**Mycobacterium tuberculosis H37Ra proteome after five days of sub-inhibitory corramycin versus DMSO [1-278 of 557]**

Corramycin is a peptide natural product from the myxobacterium Corallococcus coralloides that this study reports to act as a DNA gyrase poison, active against M. tuberculosis including fluoroquinolone-resistant strains. H37Ra cultures in 7H9 broth with OADC were exposed for five days to one-eighth of the minimum inhibitory concentration of corramycin, or to DMSO alone. Whole-cell proteomes were compared by label-free mass spectrometry.

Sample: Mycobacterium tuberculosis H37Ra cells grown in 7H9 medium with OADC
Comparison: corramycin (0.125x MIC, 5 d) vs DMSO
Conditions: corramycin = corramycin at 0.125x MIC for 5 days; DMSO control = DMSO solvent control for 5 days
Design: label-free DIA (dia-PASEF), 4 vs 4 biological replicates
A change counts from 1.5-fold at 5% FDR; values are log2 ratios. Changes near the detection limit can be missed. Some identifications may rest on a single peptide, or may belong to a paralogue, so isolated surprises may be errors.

Of 2554 proteins tested, 250 were higher and 307 lower in “corramycin” than in “DMSO control”.

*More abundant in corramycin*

| gene | protein | log2 ratio | consistent replicates | q |
| --- | --- | --- | --- | --- |
| recA | Protein RecA | +4.9 | 4/4 | 7e-13 |
| Rv0184 | DUF2786 domain-containing protein | +4.4 | 4/4 | 8e-12 |
| Rv1277 | Metallophos domain-containing protein | +4.3 | 4/4 | 1e-09 |
| Rv0185 | TIGR04338 family metallohydrolase | +3.9 | 4/4 | 4e-07 |
| Rv1702c | Uncharacterized protein Rv1702cMb1728c | +3.7 | 4/4 | 3e-05 |
| Rv3714c | DUF559 domain-containing protein | +3.7 | 4/4 | 6e-08 |
| Rv1278 | Uncharacterized protein Rv1278 | +3.3 | 4/4 | 1e-08 |
| Rv1148c | Uncharacterized protein Rv1148c | +3.2 | 4/4 | 6e-09 |
| ruvC | Crossover junction endodeoxyribonuclease RuvC | +3.1 | 4/4 | 2e-07 |
| ahpC | Alkyl hydroperoxide reductase C | +2.8 | 4/4 | 1e-07 |
| icl | Isocitrate lyase | +2.7 | 4/4 | 3e-08 |
| nei2 | Endonuclease 8 2 | +2.6 | 4/4 | 2e-07 |
| recO | DNA repair protein RecO | +2.5 | 4/4 | 2e-07 |
| ruvB | Holliday junction branch migration complex subunit RuvB | +2.3 | 4/4 | 3e-09 |
| ligB | DNA ligase B | +2.3 | 4/4 | 4e-09 |
| lhr | Probable ATP-dependent helicase Lhr (Large helicase-related protein) | +2.3 | 4/4 | 3e-10 |
| Rv3054c | FMN_red domain-containing protein | +2.2 | 4/4 | 6e-09 |
| Rv3226c | Abasic site processing protein | +2.1 | 4/4 | 2e-09 |
| Rv2705c | Glutathione S-transferase | +2.1 | 4/4 | 0.009 |
| sigG | ECF RNA polymerase sigma factor SigG | +2.0 | 4/4 | 3e-08 |
| ogt | Methylated-DNA--protein-cysteine methyltransferase | +1.9 | 4/4 | 1e-06 |
| dhmA2 | Haloalkane dehalogenase 2 | +1.8 | 4/4 | 2e-10 |
| ltp1 | Probable lipid-transfer protein Ltp1 | +1.8 | 4/4 | 2e-08 |
| disA | DNA integrity scanning protein DisA | +1.8 | 4/4 | 5e-08 |
| alkA | Probable bifunctional transcriptional activator/DNA repair enzyme AlkA | +1.8 | 4/4 | 2e-06 |
| ruvA | Holliday junction branch migration complex subunit RuvA | +1.7 | 4/4 | 2e-06 |
| Rv1610 | Possible conserved membrane protein | +1.7 | 4/4 | 0.002 |
| fadD29 | 4-hydroxyphenylalkanoate adenylyltransferase | +1.6 | 4/4 | 1e-08 |
| Rv1192 | Alpha/beta hydrolase | +1.6 | 4/4 | 1e-06 |
| fadE21 | Probable acyl-CoA dehydrogenase FadE21 | +1.6 | 4/4 | 3e-08 |
| thiL | Thiamine-monophosphate kinase | +1.6 | 4/4 | 2e-08 |
| Rv2647 | Resolvase/invertase-type recombinase catalytic domain-containing protein | +1.6 | 4/4 | 0.0002 |
| higA1 | Antitoxin HigA1 | +1.6 | 4/4 | 2e-06 |
| Rv3038c | Conserved protein | +1.6 | 4/4 | 6e-09 |
| uvrA | UvrABC system protein A | +1.6 | 4/4 | 6e-09 |
| Rv2559c | Uncharacterized AAA domain-containing protein Rv2559c | +1.5 | 4/4 | 8e-09 |
| Rv0146 | Putative S-adenosyl-L-methionine-dependent methyltransferase Rv0146 | +1.5 | 4/4 | 3e-08 |
| bglS | Probable beta-glucosidase BglS (Gentiobiase) (Cellobiase) (Beta-D-glucoside glucohydrolase) | +1.5 | 4/4 | 2e-07 |
| Rv1574 | Probable PhiRv1 phage related protein | +1.5 | 4/4 | 3e-08 |
| darT | DNA ADP-ribosyl transferase | +1.5 | 4/4 | 3e-06 |
| secBL | SecB-like chaperone Rv1957 | +1.5 | 4/4 | 5e-07 |
| ndh | Type II NADH:quinone oxidoreductase Ndh | +1.4 | 4/4 | 6e-08 |
| ung | Uracil-DNA glycosylase | +1.4 | 4/4 | 1e-06 |
| ansP2 | L-asparagine permease 2 | +1.4 | 4/4 | 9e-09 |
| radA | DNA repair protein RadA | +1.4 | 4/4 | 0.002 |
| Rv1279 | Uncharacterized GMC-type oxidoreductase Rv1279 | +1.4 | 4/4 | 4e-08 |
| Rv1377c | Transferase | +1.4 | 4/4 | 5e-07 |
| Rv1362c | Uncharacterized protein Rv1362c | +1.4 | 4/4 | 0.0005 |
| higB1 | Probable endoribonuclease HigB1 | +1.4 | 4/4 | 0.0002 |
| nrdI | Protein NrdI | +1.3 | 4/4 | 6e-05 |
| drrB | Doxorubicin resistance ABC transporter permease protein DrrB | +1.3 | 4/4 | 1e-05 |
| Rv2016 | Pyocin immunity protein | +1.3 | 4/4 | 0.006 |
| apt | Adenine phosphoribosyltransferase | +1.3 | 4/4 | 1e-06 |
| dctA | Probable C4-dicarboxylate-transport transmembrane protein DctA | +1.3 | 4/4 | 0.0003 |
| Rv2237 | Uncharacterized protein Rv2237 | +1.3 | 4/4 | 1e-08 |
| fbpA | Diacylglycerol acyltransferase/mycolyltransferase Ag85A | +1.3 | 4/4 | 1e-05 |
| Rv1473 | Probable macrolide-transport ATP-binding protein ABC transporter | +1.3 | 4/4 | 4e-07 |
| fadD26 | Long-chain-fatty-acid--AMP ligase FadD26 | +1.3 | 4/4 | 2e-05 |
| Rv2366c | UPF0053 protein Rv2366c | +1.3 | 4/4 | 0.0003 |
| dhaA | Haloalkane dehalogenase 3 | +1.2 | 4/4 | 3e-07 |
| Rv1812c | NADH dehydrogenase-like protein Rv1812c | +1.2 | 4/4 | 0.002 |
| ppsA | Phenolphthiocerol/phthiocerol polyketide synthase subunit A | +1.2 | 4/4 | 3e-07 |
| Rv0133 | GCN5-related N-acetyltransferase | +1.2 | 4/4 | 1e-05 |
| Rv1592c | Probable inactive lipase Rv1592c | +1.2 | 4/4 | 4e-06 |
| Rv2235 | Uncharacterized SURF1-like protein Rv2235 | +1.2 | 4/4 | 0.0001 |
| recX | Regulatory protein RecX | +1.2 | 4/4 | 4e-06 |
| Rv3767c | Putative S-adenosyl-L-methionine-dependent methyltransferase Rv3767c | +1.2 | 4/4 | 0.0006 |
| Rv2735c | Three-Cys-motif partner protein TcmP | +1.2 | 4/4 | 8e-06 |
| Rv1407 | Putative methyltransferase Rv1407 | +1.2 | 4/4 | 2e-07 |
| PPE18 | PPE family protein PPE18 | +1.2 | 4/4 | 0.0009 |
| Rv3587c | Probable conserved membrane protein | +1.2 | 4/4 | 0.002 |
| celA1 | Glucanase | +1.2 | 4/4 | 2e-06 |
| uvrD2 | ATP-dependent DNA helicase UvrD2 | +1.2 | 4/4 | 2e-07 |
| Rv3271c | Probable conserved integral membrane protein | +1.1 | 4/4 | 2e-05 |
| yidC | Membrane protein insertase YidC | +1.1 | 4/4 | 7e-08 |
| fmt | Methionyl-tRNA formyltransferase | +1.1 | 4/4 | 6e-08 |
| Rv2017 | Transcriptional regulatory protein | +1.1 | 4/4 | 8e-06 |
| Rv1476 | Membrane protein Rv1476 | +1.1 | 4/4 | 2e-06 |
| Rv3644c | Possible DNA polymerase | +1.1 | 4/4 | 2e-08 |
| Rv3645 | Probable conserved transmembrane protein | +1.1 | 4/4 | 7e-08 |
| Rv3806c | Decaprenyl-phosphate phosphoribosyltransferase | +1.1 | 4/4 | 0.002 |
| rpmB3 | Large ribosomal subunit protein bL28C | +1.1 | 4/4 | 3e-05 |
| sigC | ECF RNA polymerase sigma factor SigC | +1.1 | 4/4 | 1e-05 |
| pimA | Phosphatidyl-myo-inositol mannosyltransferase | +1.1 | 4/4 | 4e-05 |
| Rv0128 | Probable conserved transmembrane protein | +1.1 | 4/4 | 0.002 |
| ahpD | Alkyl hydroperoxide reductase AhpD | +1.1 | 4/4 | 1e-06 |
| Rv0180c | Probable conserved transmembrane protein | +1.1 | 4/4 | 4e-08 |
| Rv3766 | Uncharacterized protein Rv3766 | +1.1 | 4/4 | 8e-05 |
| Rv0308 | Probable conserved integral membrane protein | +1.0 | 4/4 | 6e-07 |
| ctpA | Copper-exporting P-type ATPase | +1.0 | 4/4 | 2e-06 |
| mntH | Divalent metal cation transporter MntH | +1.0 | 4/4 | 0.0004 |
| Rv2466c | Thioredoxin-like reductase Rv2466c | +1.0 | 4/4 | 2e-08 |
| ldtB | L,D-transpeptidase 2 | +1.0 | 4/4 | 0.001 |
| Rv0528 | Probable conserved transmembrane protein | +1.0 | 4/4 | 3e-06 |
| Rv3095 | Uncharacterized HTH-type transcriptional regulator Rv3095 | +1.0 | 4/4 | 0.0002 |
| bagB | ATPase BagB | +1.0 | 4/4 | 0.0007 |
| tagA | Probable DNA-3-methyladenine glycosylase I TagA (Tag I) (3-methyladenine-DNA glycosylase I, constitutive) (DNA-3-methyladenine glycosidase I) | +1.0 | 4/4 | 8e-06 |
| ssb | Single-stranded DNA-binding protein | +1.0 | 4/4 | 1e-06 |
| ftsK | DNA translocase FtsK | +1.0 | 4/4 | 2e-05 |
| uvrB | UvrABC system protein B | +1.0 | 4/4 | 8e-08 |
| pks15 | Putative inactive phenolphthiocerol synthesis polyketide synthase type I Pks15 | +1.0 | 4/4 | 6e-05 |
| uvrD1 | ATP-dependent DNA helicase UvrD1 | +1.0 | 4/4 | 6e-07 |
| Rv1457c | Probable unidentified antibiotic-transport integral membrane ABC transporter | +1.0 | 4/4 | 0.005 |
| Rv3669 | Probable conserved transmembrane protein | +1.0 | 4/4 | 2e-05 |
| lpqO | Probable conserved lipoprotein LpqO | +1.0 | 4/4 | 9e-07 |
| Rv2191 | Putative bifunctional exonuclease/endonuclease protein Rv2191 | +0.9 | 4/4 | 0.001 |
| darG | DNA ADP-ribosyl glycohydrolase | +0.9 | 4/4 | 4e-07 |
| holA | Probable DNA polymerase III subunit delta | +0.9 | 4/4 | 8e-06 |
| Rv0892 | Uncharacterized monooxygenase Rv0892 | +0.9 | 4/4 | 0.0004 |
| Rv2272 | Uncharacterized protein Rv2272 | +0.9 | 4/4 | 0.01 |
| drrA | Doxorubicin resistance ATP-binding protein DrrA | +0.9 | 4/4 | 2e-06 |
| dnaE1 | DNA polymerase III subunit alpha | +0.9 | 4/4 | 1e-05 |
| mycP1 | Mycosin-1 | +0.9 | 4/4 | 3e-05 |
| ppiB | Probable peptidyl-prolyl cis-trans isomerase B | +0.9 | 4/4 | 0.006 |
| Rv1465 | Possible nitrogen fixation related protein | +0.9 | 4/4 | 0.0001 |
| lgt | Phosphatidylglycerol--prolipoprotein diacylglyceryl transferase | +0.9 | 4/4 | 3e-05 |
| cysT | Sulfate transport system permease protein CysT | +0.9 | 4/4 | 0.0005 |
| Rv1856c | Putative oxidoreductase Rv1856c | +0.9 | 4/4 | 1e-06 |
| nrdF2 | Ribonucleoside-diphosphate reductase subunit beta nrdF2 | +0.9 | 4/4 | 4e-06 |
| papA5 | Phthiocerol/phthiodiolone dimycocerosyl transferase | +0.9 | 4/4 | 4e-05 |
| Rv0312 | Conserved hypothetical proline and threonine rich protein | +0.9 | 4/4 | 0.004 |
| eccE1 | ESX-1 secretion system protein EccE1 | +0.9 | 4/4 | 9e-07 |
| Rv2038c | Probable sugar-transport ATP-binding protein ABC transporter | +0.9 | 4/4 | 0.05 |
| Rv2181 | Polyprenol-phosphate-mannose-dependent alpha-(1-2)-phosphatidylinositol mannoside mannosyltransferase | +0.9 | 4/4 | 2e-05 |
| Rv1841c | Uncharacterized protein Rv1841c | +0.9 | 4/4 | 0.01 |
| amt | Ammonium transporter | +0.9 | 4/4 | 3e-05 |
| upp | Uracil phosphoribosyltransferase | +0.8 | 4/4 | 0.0002 |
| ppsE | Phenolphthiocerol/phthiocerol polyketide synthase subunit E | +0.8 | 4/4 | 1e-06 |
| ptrBa | Probable protease II PtrBa [first part] (Oligopeptidase B) | +0.8 | 4/4 | 6e-06 |
| Rv1025 | Conserved protein | +0.8 | 4/4 | 0.003 |
| recR | Recombination protein RecR | +0.8 | 4/4 | 1e-06 |
| mtnN | 5'-methylthioadenosine/S-adenosylhomocysteine nucleosidase | +0.8 | 4/4 | 0.003 |

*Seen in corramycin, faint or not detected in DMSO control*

| gene | description | replicates detected |
| --- | --- | --- |
| Rv3555c | Conserved protein | 4/4 |
| Rv3190A | Conserved protein | 4/4 |
| Rv3202c | DNA helicase | 4/4 |
| Rv1000c | Fe2OG dioxygenase domain-containing protein | 4/4 |
| Rv3776 | Uncharacterized protein Rv3776 | 4/4 |
| Rv1907c | DUF4262 domain-containing protein | 4/4 |
| Rv3394c | UmuC domain-containing protein | 4/4 |
| Rv1482c | AbiEi_1 domain-containing protein | 4/4 |
| Rv1752 | Gfo/Idh/MocA family oxidoreductase | 4/4 |
| Rv2886c | Uncharacterized protein Rv2886c | 4/4 |
| mutT2 | Putative 8-oxo-dGTP diphosphatase 2 | 4/4 |
| sap | Sulfolipid-1 exporter Sap | 4/4 |
| Rv1128c | Uncharacterized protein Rv1128c | 4/4 |

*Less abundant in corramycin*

| symbol | description | log2 ratio | consistent replicates | q |
| --- | --- | --- | --- | --- |
| Rv1813c | Uncharacterized protein Rv1813c | -3.7 | 2/2 | 6e-08 |
| hspX | Alpha-crystallin | -3.4 | 4/4 | 2e-08 |
| narK2 | Probable nitrate/nitrite transporter NarK2 | -3.1 | 2/2 | 3e-05 |
| hrp1 | Hypoxic response protein 1 | -2.7 | 4/4 | 1e-08 |
| Rv1125 | WS_DGAT_C domain-containing protein | -2.5 | 4/4 | 2e-08 |
| ald | Alanine dehydrogenase | -2.4 | 4/4 | 7e-09 |
| acg | Putative NAD(P)H nitroreductase acg | -2.4 | 4/4 | 1e-09 |
| Rv2030c | Uncharacterized protein Rv2030c | -2.4 | 4/4 | 8e-09 |
| aldR | HTH-type transcriptional regulator AldR | -2.4 | 4/4 | 6e-08 |
| Rv3131 | Putative NAD(P)H nitroreductase Rv3131 | -2.3 | 4/4 | 3e-10 |
| Rv3659c | Putative conjugal transfer protein Rv3659c | -2.3 | 4/4 | 6e-08 |
| Rv2348c | PPE family protein | -2.3 | 3/3 | 4e-07 |
| hpf | Ribosome hibernation promotion factor | -2.2 | 4/4 | 5e-08 |
| Rv3087 | Putative diacyglycerol O-acyltransferase Rv3087 | -2.2 | 4/4 | 2e-06 |
| Rv2161c | Conserved protein | -2.2 | 4/4 | 7e-09 |
| Rv1738 | Uncharacterized protein Rv1738 | -2.2 | 4/4 | 1e-07 |
| narX | Nitrate reductase-like protein NarX | -2.2 | 4/4 | 7e-08 |
| Rv3134c | Universal stress protein Rv3134c | -2.1 | 4/4 | 6e-09 |
| Rv3127 | Uncharacterized protein Rv3127 | -2.1 | 4/4 | 6e-09 |
| Rv0188 | Probable conserved transmembrane protein | -2.0 | 4/4 | 5e-07 |
| clpS | ATP-dependent Clp protease adapter protein ClpS | -2.0 | 4/4 | 3e-06 |
| Rv1996 | Universal stress protein Rv1996 | -2.0 | 4/4 | 6e-08 |
| Rv2624c | Universal stress protein Rv2624c | -2.0 | 4/4 | 2e-06 |
| Rv2005c | Universal stress protein Rv2005c | -2.0 | 4/4 | 6e-08 |
| lexA | LexA repressor | -2.0 | 4/4 | 4e-09 |
| Rv0569 | Uncharacterized protein Rv0569 | -1.9 | 4/4 | 4e-08 |
| mftE | Mycofactocin precursor peptide peptidase | -1.9 | 4/4 | 1e-06 |
| tgs1 | Probable diacyglycerol O-acyltransferase tgs1 | -1.9 | 4/4 | 4e-08 |
| Rv0500A | Putative DNA-binding protein Rv0500A | -1.8 | 4/4 | 1e-08 |
| Rv2632c | Uncharacterized protein Rv2632c | -1.8 | 4/4 | 2e-06 |
| Rv0073 | Uncharacterized ABC transporter ATP-binding protein Rv0073 | -1.8 | 4/4 | 2e-08 |
| Rv2623 | Universal stress protein Rv2623 | -1.7 | 4/4 | 3e-07 |
| Rv0120c | Elongation factor G-like protein | -1.7 | 4/4 | 3e-08 |
| Rv2619c | Conserved protein | -1.7 | 4/4 | 2e-08 |
| Rv2406c | Conserved protein | -1.7 | 4/4 | 2e-07 |
| Rv1920 | Probable membrane protein | -1.7 | 4/4 | 6e-08 |
| nrdZ | Vitamin B12-dependent ribonucleoside-diphosphate reductase | -1.6 | 4/4 | 6e-07 |
| vapB47 | Antitoxin VapB47 | -1.6 | 4/4 | 3e-05 |
| Rv2627c | Uncharacterized protein Rv2627c | -1.6 | 4/4 | 4e-08 |
| esxG | ESAT-6-like protein EsxG | -1.6 | 4/4 | 2e-07 |
| usfY | UsfY protein | -1.6 | 3/3 | 5e-06 |
| narG | Nitrate reductase alpha subunit | -1.6 | 4/4 | 6e-09 |
| Rv2337c | Nitroreductase domain-containing protein | -1.6 | 4/4 | 8e-07 |
| nrdB | R2-like ligand binding oxidase | -1.6 | 2/2 | 0.0002 |
| frdA | Fumarate reductase flavoprotein subunit | -1.6 | 3/3 | 2e-06 |
| Rv0080 | Uncharacterized protein Rv0080 | -1.5 | 4/4 | 1e-06 |
| Rv2004c | Uncharacterized protein Rv2004c | -1.5 | 4/4 | 9e-06 |
| Rv2557 | Uncharacterized protein Rv2557 | -1.5 | 3/3 | 0.01 |
| Rv0939 | Possible bifunctional enzyme: 2-hydroxyhepta-2,4-diene-1,7-dioate isomerase (HHDD isomerase) + cyclase/dehydrase | -1.5 | 4/4 | 6e-06 |
| espA | ESX-1 secretion-associated protein EspA | -1.5 | 4/4 | 1e-05 |
| Rv2629 | Uncharacterized protein Rv2629 | -1.5 | 4/4 | 2e-06 |
| Rv3142c | Serine/threonine protein kinase | -1.5 | 4/4 | 6e-07 |
| fadD5 | Probable fatty-acid-CoA ligase FadD5 (Fatty-acid-CoA synthetase) (Fatty-acid-CoA synthase) | -1.5 | 4/4 | 6e-06 |
| Rv0572A | Uncharacterized protein Rv0572A | -1.5 | 4/4 | 7e-05 |
| espD | ESX-1 secretion-associated protein EspD | -1.5 | 4/4 | 4e-06 |
| narH | Probable respiratory nitrate reductase (Beta chain) NarH | -1.5 | 4/4 | 6e-08 |
| Rv0458 | Probable aldehyde dehydrogenase | -1.5 | 4/4 | 2e-08 |
| Rv0274 | Conserved protein | -1.4 | 4/4 | 3e-07 |
| cmtR | HTH-type transcriptional regulator CmtR | -1.4 | 4/4 | 7e-06 |
| hupB | DNA-binding protein HupB | -1.4 | 4/4 | 1e-05 |
| Rv0913c | Dioxygenase | -1.4 | 4/4 | 6e-06 |
| Rv0108c | DUF3883 domain-containing protein | -1.4 | 4/4 | 2e-07 |
| Rv2219A | Probable conserved membrane protein | -1.4 | 4/4 | 0.006 |
| furA | Transcriptional regulator FurA | -1.4 | 4/4 | 3e-06 |
| Rv3169 | Conserved protein | -1.4 | 4/4 | 6e-08 |
| esxP | ESAT-6-like protein EsxP | -1.4 | 4/4 | 4e-07 |
| Rv2137c | Protein kinase domain-containing protein | -1.4 | 4/4 | 2e-07 |
| mtcA1 | Beta-carbonic anhydrase 1 | -1.4 | 4/4 | 2e-08 |
| moeW | Possible molybdopterin biosynthesis protein MoeW | -1.3 | 4/4 | 6e-07 |
| Rv2003c | Uncharacterized protein Rv2003c | -1.3 | 4/4 | 2e-06 |
| mymT | Metallothionein | -1.3 | 4/4 | 0.0002 |
| desA1 | Putative acyl-[acyl-carrier-protein] desaturase DesA1 | -1.3 | 4/4 | 1e-06 |
| Rv2237A | Conserved protein | -1.3 | 4/4 | 3e-06 |
| desA2 | Putative acyl-[acyl-carrier-protein] desaturase DesA2 | -1.3 | 4/4 | 1e-07 |
| spmT | Sphingomyelinase | -1.3 | 4/4 | 0.0001 |
| Rv3633 | Uncharacterized protein Rv3633 | -1.3 | 4/4 | 3e-06 |
| devR | DNA-binding transcriptional activator DevR/DosR | -1.3 | 4/4 | 8e-06 |
| Rv3046c | Conserved protein | -1.3 | 4/4 | 3e-07 |
| Rv3762c | Possible hydrolase | -1.3 | 4/4 | 1e-05 |
| Rv3736 | Transcriptional regulatory protein (Probably AraC/XylS-family) | -1.3 | 4/4 | 4e-05 |
| narI | Probable respiratory nitrate reductase (Gamma chain) NarI | -1.3 | 4/4 | 2e-05 |
| Rv0574c | Probable polyglutamine synthesis accessory protein Rv0574c | -1.2 | 4/4 | 0.0002 |
| tgs4 | Probable diacyglycerol O-acyltransferase Tgs4 | -1.2 | 4/4 | 1e-06 |
| Rv0552 | Conserved protein | -1.2 | 2/2 | 0.004 |
| Rv0885 | Uncharacterized protein Rv0885 | -1.2 | 4/4 | 4e-07 |
| far | Probable fatty-acid-CoA racemase Far | -1.2 | 4/4 | 0.0002 |
| Rv0123 | DNA-binding protein | -1.2 | 4/4 | 6e-05 |
| Rv0263c | AHS2 domain-containing protein | -1.2 | 4/4 | 6e-05 |
| Rv2622 | Possible methyltransferase (Methylase) | -1.2 | 4/4 | 1e-07 |
| Rv1566c | Possible Inv protein | -1.1 | 4/4 | 5e-06 |
| cydC | Probable 'component linked with the assembly of cytochrome' transport transmembrane ATP-binding protein ABC transporter CydC | -1.1 | 4/4 | 3e-05 |
| rip3 | Putative zinc metalloprotease Rip3 | -1.1 | 4/4 | 5e-05 |
| devS | Oxygen sensor histidine kinase response regulator DevS/DosS | -1.1 | 4/4 | 1e-07 |
| echA2 | Enoyl-CoA hydratase EchA2 (Enoyl hydrase) (Unsaturated acyl-CoA hydratase) (Crotonase) | -1.1 | 4/4 | 4e-05 |
| vapB33 | Antitoxin VapB33 | -1.1 | 4/4 | 0.005 |
| mbtD | Polyketide synthetase MbtD (Polyketide synthase) | -1.1 | 4/4 | 3e-05 |
| Rv2668 | Possible exported alanine and valine rich protein | -1.1 | 4/4 | 9e-05 |
| mmpR5 | HTH-type transcriptional regulator MmpR5 | -1.1 | 3/3 | 0.0004 |
| egtB | Hercynine oxygenase | -1.1 | 4/4 | 1e-06 |
| accD6 | Biotin-dependent acetyl-/propionyl-coenzyme A carboxylase beta6 subunit | -1.1 | 4/4 | 4e-07 |
| fucA | Possible L-fuculose phosphate aldolase FucA (L-fuculose-1-phosphate aldolase) | -1.1 | 4/4 | 2e-05 |
| Rv3729 | Possible transferase | -1.1 | 4/4 | 5e-05 |
| Rv3295 | Probable transcriptional regulatory protein (Probably TetR-family) | -1.1 | 4/4 | 2e-05 |
| PPE42 | Uncharacterized PPE family protein PPE42 | -1.1 | 2/2 | 0.004 |
| Rv3412 | Uncharacterized protein Rv3412 | -1.1 | 4/4 | 0.0001 |
| hisE | Phosphoribosyl-ATP pyrophosphatase | -1.1 | 4/4 | 2e-05 |
| vapC45 | Putative ribonuclease VapC45 | -1.0 | 4/4 | 5e-05 |
| Rv2913c | Uncharacterized protein Rv2913c | -1.0 | 4/4 | 3e-05 |
| Rv2159c | Alkyl hydroperoxide reductase Rv2159c | -1.0 | 4/4 | 1e-08 |
| mftB | Peptide chaperone MftB | -1.0 | 4/4 | 0.0006 |
| Rv2028c | Universal stress protein Rv2028c | -1.0 | 4/4 | 6e-06 |
| lpqD | Probable conserved lipoprotein LpqD | -1.0 | 4/4 | 4e-07 |
| Rv2006 | Uncharacterized glycosyl hydrolase Rv2006 | -1.0 | 4/4 | 9e-06 |
| higA2 | Putative antitoxin HigA2 | -1.0 | 4/4 | 5e-05 |
| Rv1152 | HTH-type transcriptional regulator Rv1152 | -1.0 | 3/3 | 4e-05 |
| aceAa | Putative isocitrate lyase subunit A | -1.0 | 4/4 | 0.0005 |
| Rv2302 | Uncharacterized protein Rv2302 | -1.0 | 4/4 | 5e-05 |
| Rv3916c | Acetyltransferase | -1.0 | 3/3 | 0.002 |
| adi | Probable amino acid decarboxylase | -1.0 | 4/4 | 5e-07 |
| Rv3527 | Ferredoxin | -1.0 | 3/3 | 0.0003 |
| Rv0275c | Possible transcriptional regulatory protein (Possibly TetR-family) | -1.0 | 4/4 | 0.0002 |
| Rv0079 | Dormancy associated translation inhibitor | -1.0 | 4/4 | 3e-06 |
| Rv0571c | Putative phosphoribosyl transferase Rv0571c | -1.0 | 4/4 | 0.0001 |
| CBD2 | Cellulose/chitin binding protein Rv1987 | -1.0 | 4/4 | 2e-05 |
| Rv0941c | STAS domain-containing protein | -1.0 | 4/4 | 0.0001 |
| Rv2694c | Conserved protein | -1.0 | 4/4 | 2e-06 |
| log | Cytokinin riboside 5'-monophosphate phosphoribohydrolase | -1.0 | 4/4 | 0.0001 |
| ppgK | Polyphosphate glucokinase | -1.0 | 4/4 | 2e-05 |
| Rv0795 | Insertion element IS6110 uncharacterized 12.0 kDa protein | -1.0 | 4/4 | 0.0003 |
| narJ | Probable respiratory nitrate reductase (Delta chain) NarJ | -1.0 | 3/3 | 0.002 |
| Rv1893 | Conserved secreted protein | -1.0 | 4/4 | 2e-05 |
| PE_PGRS52 | PE-PGRS family protein PE_PGRS52 | -1.0 | 4/4 | 0.008 |

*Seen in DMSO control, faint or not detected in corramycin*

| symbol | protein | replicates detected |
| --- | --- | --- |
| Rv2558 | Uncharacterized protein Rv2558 | 4/4 |

RecA rises most strongly, together with recombination and repair proteins including RuvABC, RecO, Nei2, LigB, Lhr, AlkA and Ogt. The LexA repressor falls, in line with a DNA damage response. Many members of the hypoxia-induced DosR regulon (HspX, Hrp1, NarK2, Tgs1 and several universal stress proteins) are lower in treated cultures, which likely reflects lower culture density and more available oxygen rather than a direct drug effect.